ASPHD2 – Aspartate beta-hydroxylase domain-containing protein 2, Homo sapiens [Q6ICH7]

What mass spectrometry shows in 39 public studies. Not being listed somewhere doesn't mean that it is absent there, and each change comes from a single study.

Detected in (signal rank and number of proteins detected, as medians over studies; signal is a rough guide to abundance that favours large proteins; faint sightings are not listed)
- frontal cortex	no. 2300 of 3700 (2 studies, 1900 to 2800)
- hippocampus	no. 2600 of 4700 (2 studies, 1600 to 3700)
- white matter	no. 3300 of 6900 (1 study)
- entorhinal cortex	no. 2800 of 4800 (1 study)
- cerebral cortex	no. 3300 of 6100 (2 studies, 2800 to 3700)
- dentate gyrus	no. 3100 of 4900 (1 study)
- perirhinal cortex	no. 3200 of 4900 (1 study)
- substantia nigra	no. 3400 of 5200 (1 study)
- CA1 region of hippocampus	no. 3600 of 5300 (1 study)
- CD4+ T cells	no. 4600 of 7700 (2 studies, 3700 to 5400)
- prefrontal cortex	no. 5100 of 8500 (1 study)
- induced pluripotent stem cells	no. 4800 of 7300 (1 study)
- GAMG cells	no. 4600 of 6600 (1 study)
- OV231 cells	no. 4900 of 7200 (1 study)
- U2OS cells	no. 5100 of 7400 (3 studies, 370 to 5900)
- NCI-H929 cells	no. 5700 of 8500 (1 study)
- SNU-C5 cells (Homo sapiens with Escherichia coli)	no. 6100 of 9100 (1 study)
- induced neurons	no. 6000 of 8700 (2 studies, 5300 to 6700)

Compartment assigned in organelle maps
- endoplasmic reticulum	U2OS cells, iNeurons

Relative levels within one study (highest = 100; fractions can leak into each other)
- COG-LL-355h cells 100, COG-LL-356h cells 81, CCRF-SB cells 80, MHH-CALL-4 cells 69, down to BE-13 cells 18

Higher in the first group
- EBV infection (2 days) vs uninfected, in primary B cells isolated from human peripheral blood and cultured: 1.3-fold (n=3)
- EBV infection (4 days) vs uninfected, in primary B cells isolated from human peripheral blood and cultured: 1.4-fold (n=3)
- EBV infection (7 days) vs uninfected, in primary B cells isolated from human peripheral blood and cultured: 1.5-fold (n=3)
- cortical organoids (BrainPhys medium) vs undifferentiated iPSCs, in 10-week cortical organoids differentiated from human induced pluripotent stem cells vs human induced pluripotent stem cells (UCLiOO017-A-1 line): quantified only in BrainPhys organoid (n=3)
- hypoxia (1% O2, 1 week) vs normoxia (21% O2), in human HEK293 wild-type cells: 1.8-fold (n=3)
- Ngn2-induced neurons (18 days) vs hiPSCs, in human hiPSC-derived Ngn2-induced neurons vs human hiPSCs: 7.6-fold (n=2)
- day 1 vs day 0 of neuronal differentiation, in H9 human embryonic stem cells differentiating into induced neurons by NGN2 induction: 1.5-fold (n=2)
- day 2 vs day 0 of neuronal differentiation, in H9 human embryonic stem cells differentiating into induced neurons by NGN2 induction: 2.1-fold (n=2)
- day 7 of neuronal induction vs undifferentiated iPSCs, in human iPSC-derived cells carrying doxycycline-inducible NGN2, cultured feeder-free: 3.7-fold (n=3)
- day 14 of neuronal induction vs undifferentiated iPSCs, in human iPSC-derived cells carrying doxycycline-inducible NGN2, cultured feeder-free: 4.1-fold (n=3)
- day 7 of neuronal differentiation vs undifferentiated iPSCs, in human KOLF2.1J iPSCs differentiated into neurons in culture: 2.5-fold (n=5)
- day 10 of neuronal differentiation vs undifferentiated iPSCs, in human KOLF2.1J iPSCs differentiated into neurons in culture: 2.7-fold (n=5)
- day 14 of neuronal differentiation vs undifferentiated iPSCs, in human KOLF2.1J iPSCs differentiated into neurons in culture: 2.7-fold (n=5)
- day 21 of neuronal differentiation vs undifferentiated iPSCs, in human KOLF2.1J iPSCs differentiated into neurons in culture: 1.9-fold (n=5)
- large cell neuroendocrine carcinoma vs adenocarcinoma, in early-stage non-small cell lung cancer tumours: 1.4-fold (n=10)
- stimulation (anti-CD3/CD28, IL-12, IL-18, 18 h) vs IL-2 only, in IL-2 expanded human MAIT cells isolated from blood and cultured: 1.9-fold (n=4)
- IFN-γ (24 h) vs no IFN-γ, both with PTP4A1 siRNA, in human NCI-H1944 lung adenocarcinoma cells: 3.3-fold (n=3)
- IFN-γ (48 h) vs no IFN-γ, both with PTP4A1 siRNA, in human NCI-H1944 lung adenocarcinoma cells: 3.2-fold (n=3)
- IFN-γ (24 h) vs untreated control at 24 h, in human U-2 OS osteosarcoma cells: 3.8-fold (n=3)

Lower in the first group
- Torin vs DMSO, in cultured human cells (FamC set): 1.6-fold (n=4)
- 14 days of differentiation (PBS) vs undifferentiated, in human neural stem cells differentiated in culture for 14 days vs human neural stem cells in culture: 2.8-fold (n=3)
- day 17 of differentiation vs day 0, in human induced pluripotent stem cells differentiated into keratinocytes in culture: quantified only in Day 0 (n=5)
- CL1-5 cell line vs CL1-0 cell line, in membrane proteins from human lung adenocarcinoma cell lines: quantified only in CL1-0 (n=3)

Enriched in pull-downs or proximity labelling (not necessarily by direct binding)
- TurboID-TMEM120A vs TurboID-NES, in streptavidin pull-downs from ER membrane fractions of human HEK293T cells treated with oleic acid: 4.3-fold (n=3)
- mEGFP-SEC22B pull-down vs mEGFP alone pull-down, in GFP-Trap pull-downs from lentivirally transduced human HUVECs: quantified only in SEC22B-GFP (n=3)